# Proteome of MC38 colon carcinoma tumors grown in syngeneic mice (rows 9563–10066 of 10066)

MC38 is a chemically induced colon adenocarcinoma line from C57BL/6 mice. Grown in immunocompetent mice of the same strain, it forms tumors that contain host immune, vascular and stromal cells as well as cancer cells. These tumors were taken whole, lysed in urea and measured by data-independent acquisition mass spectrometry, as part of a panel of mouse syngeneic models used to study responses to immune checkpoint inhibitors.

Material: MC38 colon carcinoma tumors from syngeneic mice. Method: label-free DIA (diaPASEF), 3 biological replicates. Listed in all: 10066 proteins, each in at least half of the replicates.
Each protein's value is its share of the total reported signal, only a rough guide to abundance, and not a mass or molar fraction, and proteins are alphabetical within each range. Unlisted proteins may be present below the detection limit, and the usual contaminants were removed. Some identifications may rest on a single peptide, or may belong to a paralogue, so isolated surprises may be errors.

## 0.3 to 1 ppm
symbol	name
A2m	Alpha-2-macroglobulin-P
Abca8b	ABC-type organic anion transporter ABCA8B
Acsm4	Acyl-coenzyme A synthetase ACSM4, mitochondrial
Acvr1b	Activin receptor type-1B
Adam19	Disintegrin and metalloproteinase domain-containing protein 19
Adamtsl1	ADAMTS-like protein 1
Adcy4	Adenylate cyclase type 4
Adgrl1	Adhesion G protein-coupled receptor L1
Adhfe1	Hydroxyacid-oxoacid transhydrogenase, mitochondrial
Ahsp	Alpha-hemoglobin-stabilizing protein
Aire	Autoimmune regulator
Akr1c18	Aldo-keto reductase family 1 member C18
Alms1	Centrosome-associated protein ALMS1
Alyref2	Aly/REF export factor 2
Amigo2	Amphoterin-induced protein 2
Ampd1	AMP deaminase 1
Angptl4	Angiopoietin-related protein 4
Ankrd1	Ankyrin repeat domain-containing protein 1
Ankrd33b	Ankyrin repeat domain-containing protein 33B
Ankrd9	Ankyrin repeat domain-containing protein 9
Aox4	Aldehyde oxidase 4
Apobec2	C->U-editing enzyme APOBEC-2
Arhgap11a	Rho GTPase-activating protein 11A
Arhgap26	Rho GTPase-activating protein 26
Arhgef5	Rho guanine nucleotide exchange factor 5
Asb7	Ankyrin repeat and SOCS box protein 7
Ash1l	Histone-lysine N-methyltransferase ASH1L
Asxl1	Polycomb group protein ASXL1
Atp10a	Phospholipid-transporting ATPase VA
Atp13a4	Probable cation-transporting ATPase 13A4
Atp1b2	Sodium/potassium-transporting ATPase subunit beta-2
Atxn7	Ataxin-7
Avil	Advillin
Bcor	BCL-6 corepressor
Bcorl1	BCL-6 corepressor-like protein 1
Bdp1	Transcription factor TFIIIB component B'' homolog
Bmf	Bcl-2-modifying factor
Bok	Bcl-2-related ovarian killer protein
Cacnb3	Voltage-dependent L-type calcium channel subunit beta-3
Casp8ap2	CASP8-associated protein 2
Ccdc136	Coiled-coil domain-containing protein 136
Ccdc174	Coiled-coil domain-containing protein 174
Ccdc80	Coiled-coil domain-containing protein 80
Ccdc92	Coiled-coil domain-containing protein 92
Cchcr1	Coiled-coil alpha-helical rod protein 1
Ccl7	C-C motif chemokine 7
Cd209d	CD209 antigen-like protein D
Cd300c2	CMRF-35-like molecule 4
Cd4	T-cell surface glycoprotein CD4
Cd55	Complement decay-accelerating factor, GPI-anchored
Cd59a	CD59A glycoprotein
Cd83	CD83 antigen
Cep120	Centrosomal protein of 120 kDa
Cep152	Centrosomal protein of 152 kDa
Cep57	Centrosomal protein of 57 kDa
Cep95	Centrosomal protein of 95 kDa
Cer1	Cerberus
Ces1f	Carboxylesterase 1F
Cfap300	Cilia- and flagella-associated protein 300
Chchd5	Coiled-coil-helix-coiled-coil-helix domain-containing protein 5
Chi3l1	Chitinase-3-like protein 1
Chl1	Neural cell adhesion molecule L1-like protein
Chp2	Calcineurin B homologous protein 2
Clca2	Calcium-activated chloride channel regulator 2
Clcn2	Chloride channel protein 2
Clec1a	C-type lectin domain family 1 member A
Cma1	Chymase
Cmc4	Cx9C motif-containing protein 4
Cnksr3	Connector enhancer of kinase suppressor of ras 3
Cntln	Centlein
Col28a1	Collagen alpha-1(XXVIII) chain
Cpeb1	Cytoplasmic polyadenylation element-binding protein 1
Cpeb2	Cytoplasmic polyadenylation element-binding protein 2
Cplx2	Complexin-2
Ctnna3	Catenin alpha-3
Ctnnd2	Catenin delta-2
Ctsf	Cathepsin F
Cyp2d26	Cytochrome P450 2D26
Cyp39a1	24-hydroxycholesterol 7-alpha-hydroxylase
Dcaf12	DDB1- and CUL4-associated factor 12
Dchs1	Protocadherin-16
Dclk2	Serine/threonine-protein kinase DCLK2
Deaf1	Deformed epidermal autoregulatory factor 1 homolog
Dipk1b	Divergent protein kinase domain 1B
Dixdc1	Dixin
Dlg3	Disks large homolog 3
Dlg4	Disks large homolog 4
Dll4	Delta-like protein 4
Dmrta1	Doublesex- and mab-3-related transcription factor A1
Dnajb5	DnaJ homolog subfamily B member 5
Dusp10	Dual specificity protein phosphatase 10
Dusp28	Dual specificity phosphatase 28
Dusp7	Dual specificity protein phosphatase 7
Ednra	Endothelin-1 receptor
Ednrb	Endothelin receptor type B
Efna5	Ephrin-A5
Egr1	Early growth response protein 1
Eif1b	Eukaryotic translation initiation factor 1b
Eif4ebp2	Eukaryotic translation initiation factor 4E-binding protein 2
Elf4	ETS-related transcription factor Elf-4
Emcn	Endomucin
Enah	Protein enabled homolog
Epcam	Epithelial cell adhesion molecule
Epha3	Ephrin type-A receptor 3
Epha5	Ephrin type-A receptor 5
Ephb6	Ephrin type-B receptor 6
Exoc3l4	Exocyst complex component 3-like protein 4
Extl1	Exostosin-like 1
Eya1	Protein phosphatase EYA1
F7	Coagulation factor VII
Faap24	Fanconi anemia core complex-associated protein 24
Fam43a	Protein FAM43A
Fancm	Fanconi anemia group M protein homolog
Fbxl12	F-box/LRR-repeat protein 12
Fbxl19	F-box/LRR-repeat protein 19
Fcmr	Immunoglobulin mu Fc receptor
Fgfr4	Fibroblast growth factor receptor 4
Fhl5	Four and a half LIM domains protein 5
Flrt2	Leucine-rich repeat transmembrane protein FLRT2
Foxc1	Forkhead box protein C1
Fpr1	fMet-Leu-Phe receptor
Fst	Follistatin
Fstl3	Follistatin-related protein 3
Fut4	Alpha-(1,3)-fucosyltransferase 4
Galnt16	Polypeptide N-acetylgalactosaminyltransferase 16
Gas1	Growth arrest-specific protein 1
Gas2	Growth arrest-specific protein 2
Gata6	Transcription factor GATA-6
Gfra2	GDNF family receptor alpha-2
Ghr	Growth hormone receptor
Gimap8	GTPase IMAP family member 8
Gja6	Gap junction alpha-6 protein
Gkap1	G kinase-anchoring protein 1
Glis2	Zinc finger protein GLIS2
Gnai1	Guanine nucleotide-binding protein G(i) subunit alpha-1
Gpbp1l1	Vasculin-like protein 1
Gpr35	G-protein coupled receptor 35
Grb10	Growth factor receptor-bound protein 10
Gstt3	Glutathione S-transferase theta-3
Gypa	Glycophorin-A
Gypc	Glycophorin-C
H2bc14/H2bc18	Histone H2B type 1-M
Habp4	Intracellular hyaluronan-binding protein 4
Hapln1	Hyaluronan and proteoglycan link protein 1
Hbp1	HMG box-containing protein 1
Heg1	Protein HEG homolog 1
Hlx	H2.0-like homeobox protein
Hmgn1	Non-histone chromosomal protein HMG-14
Hopx	Homeodomain-only protein
Hoxa7	Homeobox protein Hox-A7
Hus1b	Checkpoint protein HUS1B
Ica1	Islet cell autoantigen 1
Iffo2	Intermediate filament family orphan 2
Igsf10	Immunoglobulin superfamily member 10
Ikzf2	Zinc finger protein Helios
Inhba	Inhibin beta A chain
Insyn2a	Inhibitory synaptic factor 2A
Ipp	Actin-binding protein IPP
Irak1bp1	Interleukin-1 receptor-associated kinase 1-binding protein 1
Irf7	Interferon regulatory factor 7
Irs2	Insulin receptor substrate 2
Itm2a	Integral membrane protein 2A
Jag1	Protein jagged-1
Katnbl1	KATNB1-like protein 1
Kcnh5	Voltage-gated delayed rectifier potassium channel KCNH5
Kcnq5	Potassium voltage-gated channel subfamily KQT member 5
Kcnu1	Potassium channel subfamily U member 1
Kctd6	BTB/POZ domain-containing protein KCTD6
Kdm6b	Lysine-specific demethylase 6B
Kdr	Vascular endothelial growth factor receptor 2
Kiaa0753	Protein moonraker
Kif3c	Kinesin-like protein KIF3C
Klhl40	Kelch-like protein 40
Kmo	Kynurenine 3-monooxygenase
Kmt2c	Histone-lysine N-methyltransferase 2C
Kmt5c	Histone-lysine N-methyltransferase KMT5C
L3mbtl1	Lethal(3)malignant brain tumor-like protein 1
Lcorl	Ligand-dependent nuclear receptor corepressor-like protein
Ldb3	LIM domain-binding protein 3
Lef1	Lymphoid enhancer-binding factor 1
Lgals7	Galectin-7
Lhx4	LIM/homeobox protein Lhx4
Lims2	LIM and senescent cell antigen-like-containing domain protein 2
Lmod1	Leiomodin-1
Loxl2	Lysyl oxidase homolog 2
Lpin3	Phosphatidate phosphatase LPIN3
Lrfn4	Leucine-rich repeat and fibronectin type-III domain-containing protein 4
Lrrc4b	Leucine-rich repeat-containing protein 4B
Lysmd1	LysM and putative peptidoglycan-binding domain-containing protein 1
Lyz1	Lysozyme C-1
Map6	Microtubule-associated protein 6
Mapk6	Mitogen-activated protein kinase 6
Marchf7	E3 ubiquitin-protein ligase MARCHF7
Mcm8	DNA helicase MCM8
Megf10	Multiple epidermal growth factor-like domains protein 10
Megf8	Multiple epidermal growth factor-like domains protein 8
Mettl4	N(6)-adenine-specific methyltransferase METTL4
Mfhas1	Malignant fibrous histiocytoma-amplified sequence 1 homolog
Mgat4c	Alpha-1,3-mannosyl-glycoprotein 4-beta-N-acetylglucosaminyltransferase C
Mid1	E3 ubiquitin-protein ligase Midline-1
Mief2	Mitochondrial dynamics protein MID49
Mknk2	MAP kinase-interacting serine/threonine-protein kinase 2
Mlxip	MLX-interacting protein
Mmgt2	Membrane magnesium transporter 2
Mmrn1	Multimerin-1
Mtss2	Protein MTSS 2
Mturn	Maturin
N4bp2l2	NEDD4-binding protein 2-like 2
Naa60	N-alpha-acetyltransferase 60
Naif1	Nuclear apoptosis-inducing factor 1
Ndrg4	Protein NDRG4
Nek3	Serine/threonine-protein kinase Nek3
Nek8	Serine/threonine-protein kinase Nek8
Nfkbiz	NF-kappa-B inhibitor zeta
Nfya	Nuclear transcription factor Y subunit alpha
Nlrp1b	NACHT, LRR and PYD domains-containing protein 1b allele 2
Nlrp4c	NACHT, LRR and PYD domains-containing protein 4C
Notch1	Neurogenic locus notch homolog protein 1
Npr2	Atrial natriuretic peptide receptor 2
Nprl2	GATOR1 complex protein NPRL2
Nrif1	Neurotrophin receptor-interacting factor 1
Nrif2	Neurotrophin receptor-interacting factor 2
Oip5	Protein Mis18-beta
Orm1	Alpha-1-acid glycoprotein 1
Osbpl10	Oxysterol-binding protein-related protein 10
Otud1	OTU domain-containing protein 1
P01665	Ig kappa chain V-III region PC 7043
P01750	Ig heavy chain V region 102
P01851	T-cell receptor beta-2 chain C region
P04940	Ig kappa chain V-VI region NQ2-17.4.1
Papln	Papilin
Paqr7	Membrane progestin receptor alpha
Paxx	Protein PAXX
Pcdh12	Protocadherin-12
Pced1b	PC-esterase domain-containing protein 1B
Pcnx1	Pecanex-like protein 1
Pde5a	cGMP-specific 3',5'-cyclic phosphodiesterase
Pdilt	Protein disulfide-isomerase-like protein of the testis
Phf13	PHD finger protein 13
Phf20	PHD finger protein 20
Pitpnm2	Membrane-associated phosphatidylinositol transfer protein 2
Pja1	E3 ubiquitin-protein ligase Praja-1
Plcl1	Inactive phospholipase C-like protein 1
Plekhn1	Probable pleckstrin homology domain-containing family N member 1
Plppr2	Phospholipid phosphatase-related protein type 2
Plxnc1	Plexin-C1
Poll	DNA polymerase lambda
Pou4f2	POU domain, class 4, transcription factor 2
Ppp1r15b	Protein phosphatase 1 regulatory subunit 15B
Pprc1	Peroxisome proliferator-activated receptor gamma coactivator-related protein 1
Prdm15	PR domain zinc finger protein 15
Prkcq	Protein kinase C theta type
Ptp4a3	Protein tyrosine phosphatase type IVA 3
Ptpn3	Tyrosine-protein phosphatase non-receptor type 3
Pyurf	Protein preY, mitochondrial
Q8K2W9	Uncharacterized protein C14orf93 homolog
Q9CQ90	Uncharacterized protein C9orf85 homolog
Q9CRW3	UPF0538 protein C2orf76 homolog
Rab11fip3	Rab11 family-interacting protein 3
Rac3	Ras-related C3 botulinum toxin substrate 3
Ramp2	Receptor activity-modifying protein 2
Rbis	Ribosomal biogenesis factor
Rbm18	Probable RNA-binding protein 18
Rfxap	Regulatory factor X-associated protein
Rhpn2	Rhophilin-2
Rilp	Rab-interacting lysosomal protein
Rims2	Regulating synaptic membrane exocytosis protein 2
Rmi1	RecQ-mediated genome instability protein 1
Rnf169	E3 ubiquitin-protein ligase RNF169
Rps6ka6	Ribosomal protein S6 kinase alpha-6
Rundc1	RUN domain-containing protein 1
S100a14	Protein S100-A14
S100pbp	S100P-binding protein
Sall3	Sal-like protein 3
Sanbr	SANT and BTB domain regulator of class switch recombination
Saysd1	SAYSvFN domain-containing protein 1
Scara5	Scavenger receptor class A member 5
Sema3e	Semaphorin-3E
Senp2	Sentrin-specific protease 2
Serpina3g	Serine protease inhibitor A3G
Serpinb2	Plasminogen activator inhibitor 2, macrophage
Sfmbt1	Scm-like with four MBT domains protein 1
Sfrp1	Secreted frizzled-related protein 1
Shq1	Protein SHQ1 homolog
Shroom2	Protein Shroom2
Siah2	E3 ubiquitin-protein ligase SIAH2
Slc1a3	Excitatory amino acid transporter 1
Slc27a6	Long-chain fatty acid transport protein 6
Slc2a13	Proton myo-inositol cotransporter
Slc35g1	Solute carrier family 35 member G1
Slc49a3	Solute carrier family 49 member A3
Slc4a8	Electroneutral sodium bicarbonate exchanger 1
Slco1a5	Solute carrier organic anion transporter family member 1A5
Slf1	SMC5-SMC6 complex localization factor protein 1
Slx4	Structure-specific endonuclease subunit SLX4
Slx4ip	Protein SLX4IP
Smim15	Small integral membrane protein 15
Sned1	Sushi, nidogen and EGF-like domain-containing protein 1
Snrnp35	U11/U12 small nuclear ribonucleoprotein 35 kDa protein
Ssh2	Protein phosphatase Slingshot homolog 2
Sspo	SCO-spondin
Ssx2ip	Afadin- and alpha-actinin-binding protein
St6gal1	Beta-galactoside alpha-2,6-sialyltransferase 1
Styk1	Tyrosine-protein kinase STYK1
Sult1a1	Sulfotransferase 1A1
Sync	Syncoilin
Tasor2	Protein TASOR 2
Tbc1d8	TBC1 domain family member 8
Tcaf2	TRPM8 channel-associated factor 2
Tcf7	Transcription factor 7
Tctn3	Tectonic-3
Tet3	Methylcytosine dioxygenase TET3
Tex9	Testis-expressed protein 9
Tiam2	Rho guanine nucleotide exchange factor TIAM2
Tjp3	Tight junction protein ZO-3
Tlcd2	TLC domain-containing protein 2
Tlcd4	TLC domain-containing protein 4
Tlnrd1	Talin rod domain-containing protein 1
Tm7sf2	Delta(14)-sterol reductase TM7SF2
Tmc8	Transmembrane channel-like protein 8
Tmem134	Transmembrane protein 134
Tmem17	Transmembrane protein 17
Tmem40	Transmembrane protein 40
Tmem51	Transmembrane protein 51
Tnfrsf4	Tumor necrosis factor receptor superfamily member 4
Tnrc6c	Trinucleotide repeat-containing gene 6C protein
Tob1	Protein Tob1
Trerf1	Transcriptional-regulating factor 1
Ttn	Titin
Tube1	Tubulin epsilon chain
Tuft1	Tuftelin
Tyrobp	TYRO protein tyrosine kinase-binding protein
Ubn1	Ubinuclein-1
Ubox5	RING finger protein 37
Ubxn2a	UBX domain-containing protein 2A
Ush1g	pre-mRNA splicing regulator USH1G
Usp11	Ubiquitin carboxyl-terminal hydrolase 11
Usp13	Ubiquitin carboxyl-terminal hydrolase 13
Vash1	Tubulinyl-Tyr carboxypeptidase 1
Vgll4	Transcription cofactor vestigial-like protein 4
Vopp1	WW domain binding protein VOPP1
Wbp1l	WW domain binding protein 1-like
Zbtb3	Zinc finger and BTB domain-containing protein 3
Zbtb41	Zinc finger and BTB domain-containing protein 41
Zbtb48	Zinc finger and BTB domain-containing protein 48
Zbtb9	Zinc finger and BTB domain-containing protein 9
Zc3h12a	Endoribonuclease ZC3H12A
Zc3h3	Zinc finger CCCH domain-containing protein 3
Zdhhc9	Palmitoyltransferase ZDHHC9
Zfand2a	AN1-type zinc finger protein 2A
Zfhx4	Zinc finger homeobox protein 4
Zfp14	Zinc finger protein 14
Zfp27	Zinc finger protein 27
Zfp3	Zinc finger protein 3
Zfp60	Zinc finger protein 60
Zfp646	Zinc finger protein 646
Zfpm1	Zinc finger protein ZFPM1
Zfta	Zinc finger translocation-associated protein
Zik1	Zinc finger protein interacting with ribonucleoprotein K
Zkscan3	Zinc finger protein with KRAB and SCAN domains 3
Zmym5	Zinc finger MYM-type protein 5
Znf146	Zinc finger protein OZF
Znf182	Zinc finger protein 182
Znf219	Zinc finger protein 219
Znf276	Zinc finger protein 276
Znf316	Zinc finger protein 316
Znf32	Zinc finger protein 32
Znf445	Zinc finger protein 445
Znf526	Zinc finger protein 526
Znf664	Zinc finger protein 664
Znf691	Zinc finger protein 691
Znf703	Zinc finger protein 703
Znf710	Zinc finger protein 710
Znf728	Zinc finger protein 728
Znrf1	E3 ubiquitin-protein ligase ZNRF1
Zzz3	ZZ-type zinc finger-containing protein 3

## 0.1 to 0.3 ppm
gene	protein
Abhd14a	Protein ABHD14A
Aldh8a1	2-aminomuconic semialdehyde dehydrogenase
Amdhd1	Probable imidazolonepropionase
Atf4	Cyclic AMP-dependent transcription factor ATF-4
Bmper	BMP-binding endothelial regulator protein
Cadm3	Cell adhesion molecule 3
Caprin2	Caprin-2
Cc2d2a	Coiled-coil and C2 domain-containing protein 2A
Ccdc82	Coiled-coil domain-containing protein 82
Cd164	Sialomucin core protein 24
Cep72	Centrosomal protein of 72 kDa
Cflar	CASP8 and FADD-like apoptosis regulator
Chn1	N-chimaerin
Corin	Atrial natriuretic peptide-converting enzyme
Crybb1	Beta-crystallin B1
Dapk2	Death-associated protein kinase 2
Dedd	Death effector domain-containing protein
Disp2	Protein dispatched homolog 2
Dnai3	Dynein axonemal intermediate chain 3
Ecscr	Endothelial cell-specific chemotaxis regulator
Eomes	Eomesodermin homolog
Etv5	ETS translocation variant 5
Fam89a	Protein FAM89A
Fuz	Protein fuzzy homolog
Gcna	Germ cell nuclear acidic protein
Gdf2	Growth/differentiation factor 2
Gdnf	Glial cell line-derived neurotrophic factor
Higd2a	HIG1 domain family member 2A
Hoxc10	Homeobox protein Hox-C10
Igh-VJ558	Ig heavy chain V region 108A
Il13ra1	Interleukin-13 receptor subunit alpha-1
Insig1	Insulin-induced gene 1 protein
Intu	Protein inturned
Ipmk	Inositol polyphosphate multikinase
Jam2	Junctional adhesion molecule B
Kcnk18	Potassium channel subfamily K member 18
Klrg1	Killer cell lectin-like receptor subfamily G member 1
Kmt5b	Histone-lysine N-methyltransferase KMT5B
Lat2	Linker for activation of T-cells family member 2
Leng9	Leukocyte receptor cluster member 9
Lsr	Lipolysis-stimulated lipoprotein receptor
Maml1	Mastermind-like protein 1
Mcm9	DNA helicase MCM9
Nat1	Arylamine N-acetyltransferase 1
Nr2f1	COUP transcription factor 1
Nr4a1	Nuclear receptor subfamily 4 group A member 1
Nsun3	tRNA (cytosine(34)-C(5))-methyltransferase, mitochondrial
Obscn	Obscurin
Ogfrl1	Opioid growth factor receptor-like protein 1
P0C913	Overexpressed in colon carcinoma 1 protein homolog
Pim1	Serine/threonine-protein kinase pim-1
Plb1	Phospholipase B1, membrane-associated
Pnma5	Paraneoplastic antigen-like protein 5
Prex2	Phosphatidylinositol 3,4,5-trisphosphate-dependent Rac exchanger 2 protein
Ptpn22	Tyrosine-protein phosphatase non-receptor type 22
Ptprt	Receptor-type tyrosine-protein phosphatase T
Pxmp2	Peroxisomal membrane protein 2
Rad54b	DNA repair and recombination protein RAD54B
Rasgef1b	Ras-GEF domain-containing family member 1B
Rasgrp1	RAS guanyl-releasing protein 1
Rbak	RB-associated KRAB zinc finger protein
Ribc2	RIB43A-like with coiled-coils protein 2
Sema6d	Semaphorin-6D
Shroom1	Protein Shroom1
Slc19a3	Thiamine transporter 2
Slc24a4	Sodium/potassium/calcium exchanger 4
Slc45a2	Membrane-associated transporter protein
Slc6a15	Sodium-dependent neutral amino acid transporter B(0)AT2
Slc9c1	Solute carrier family 9 member C1
Smc1b	Structural maintenance of chromosomes protein 1B
Smim11	Small integral membrane protein 11
Spag1	Sperm-associated antigen 1
Spry1	Protein sprouty homolog 1
Srpx2	Sushi repeat-containing protein SRPX2
Stc2	Stanniocalcin-2
Sulf2	Extracellular sulfatase Sulf-2
Syce2	Synaptonemal complex central element protein 2
Syn1	Synapsin-1
Syt1	Synaptotagmin-1
Tdrd12	Putative ATP-dependent RNA helicase TDRD12
Tet2	Methylcytosine dioxygenase TET2
Tmco4	Transmembrane and coiled-coil domain-containing protein 4
Tnfrsf26	Tumor necrosis factor receptor superfamily member 26
Trim44	Tripartite motif-containing protein 44
Ttc39a	Tetratricopeptide repeat protein 39A
Usp26	Ubiquitin carboxyl-terminal hydrolase 26
Wnk3	Serine/threonine-protein kinase WNK3
Wnt5a/Wnt5b	Protein Wnt-5a
Wnt7b	Protein Wnt-7b
Xk	Endoplasmic reticulum membrane adapter protein XK
Zbtb17	Zinc finger and BTB domain-containing protein 17
Zfp1	Zinc finger protein 1
Znf235	Zinc finger protein 235
Znf827	Zinc finger protein 827

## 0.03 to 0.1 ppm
gene	name
Abca12	Glucosylceramide transporter ABCA12
Aspg	60 kDa lysophospholipase
Bank1	B-cell scaffold protein with ankyrin repeats
Ccdc39	Coiled-coil domain-containing protein 39
Dct	L-dopachrome tautomerase
Dpysl5	Dihydropyrimidinase-related protein 5
Dyrk1b	Dual specificity tyrosine-phosphorylation-regulated kinase 1B
Efna3	Ephrin-A3
Fam53a	Protein FAM53A
Foxa2	Hepatocyte nuclear factor 3-beta
Fstl5	Follistatin-related protein 5
Kif5c	Kinesin heavy chain isoform 5C
Mfap4	Microfibril-associated glycoprotein 4
Nr3c2	Mineralocorticoid receptor
Palb2	Partner and localizer of BRCA2
Q8BP99	UPF0500 protein C1orf216 homolog
Rnf217	E3 ubiquitin-protein ligase RNF217
S100g	Protein S100-G
Sbspon	Somatomedin-B and thrombospondin type-1 domain-containing protein
Sema6a	Semaphorin-6A
Slc1a2	Excitatory amino acid transporter 2
Slc22a4	Solute carrier family 22 member 4
Slc39a4	Zinc transporter ZIP4
Trim38	E3 ubiquitin-protein ligase TRIM38
Tshz2	Teashirt homolog 2
Usp49	Ubiquitin carboxyl-terminal hydrolase 49
Vmn1r50	Vomeronasal type-1 receptor 50
Znf185	Zinc finger protein 185
Znf423	Zinc finger protein 423
Znf436	Zinc finger protein 436
Znf551	Zinc finger protein 551

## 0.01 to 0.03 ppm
gene_name	protein
Cysrt1	Cysteine-rich tail protein 1
Nat8f2	N-acetyltransferase family 8 member 2
Vgll3	Transcription cofactor vestigial-like protein 3